**Uncharacterized protein (A0A287NT27) in Hordeum vulgare**

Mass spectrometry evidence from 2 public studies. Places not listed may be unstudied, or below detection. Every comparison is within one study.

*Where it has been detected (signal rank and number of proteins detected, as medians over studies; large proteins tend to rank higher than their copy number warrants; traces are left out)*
shoot: no. 480 of 1800 (1 study)
root: no. 550 of 1900 (1 study)
root tip: no. 1900 of 3900 (1 study)